# Oryza sativa LOC_Os12g07670 (Transmembrane 9 superfamily member)

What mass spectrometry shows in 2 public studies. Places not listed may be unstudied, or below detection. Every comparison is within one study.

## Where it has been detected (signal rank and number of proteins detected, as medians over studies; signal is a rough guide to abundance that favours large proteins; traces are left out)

leaf (Oryza sativa with Magnaporthe oryzae) — rank 970 of 2300 (1 study)
shoot — rank 2000 of 4300 (1 study)
shoot (Oryza sativa with Rhizoctonia solani) — rank 2000 of 4300 (1 study)